Deoxyadenosine/deoxycytidine kinase (dck), Bacillus subtilis

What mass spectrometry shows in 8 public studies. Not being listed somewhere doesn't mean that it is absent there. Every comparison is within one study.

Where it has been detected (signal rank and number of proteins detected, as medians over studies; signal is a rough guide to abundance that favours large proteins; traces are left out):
- cultured cells; rank 760 of 1700 (6 studies, 430 to 980)
- pellicle biofilm; rank 1200 of 2500 (1 study)
- spores; rank 1100 of 1800 (1 study)

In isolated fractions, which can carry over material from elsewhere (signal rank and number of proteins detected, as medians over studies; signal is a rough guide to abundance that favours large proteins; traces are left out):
- cultured cells, soluble fraction; rank 440 of 1700 (1 study)

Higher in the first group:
- Bacillus subtilis 168 cells grown in LB; ymcA deletion vs wild type, late exponential phase: 1.6x (n=4)
- Bacillus subtilis 168 cells grown in LB; ymcA deletion vs (p)ppGpp0 parent, late exponential phase: 1.6x (n=4)

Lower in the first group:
- Bacillus subtilis strain 168 (KM0) cells grown in mineral salt medium; 75 g/L surfactin (10 min) vs untreated: 1.6x (n=3)
- Bacillus subtilis cultures grown in LB medium at 37 °C; 30 min at 54 °C vs before heat shock, ymcA deletion: 1.7x (n=3)